# SUCLG1 – Succinate--CoA ligase, Gallus gallus

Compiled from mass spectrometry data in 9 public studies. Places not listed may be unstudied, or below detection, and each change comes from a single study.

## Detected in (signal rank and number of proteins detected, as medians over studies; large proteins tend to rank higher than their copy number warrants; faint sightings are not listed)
• liver  #480 of 5300 (1 study)
• midbrain  #620 of 5800 (1 study)
• breast muscle  #320 of 1300 (1 study)
• chondrogenic micromass culture  #700 of 5900 (1 study)
• brain  #970 of 6300 (1 study)
• bursa of Fabricius (Gallus gallus with Reticuloendotheliosis virus)  #1700 of 5600 (1 study)
• DT40 cells  #1900 of 5100 (2 studies, 1300 to 2400)

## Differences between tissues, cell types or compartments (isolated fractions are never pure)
• migrasomes (trypsin) vs cell body — Gallus gallus embryo cells — 2-fold higher (n=2)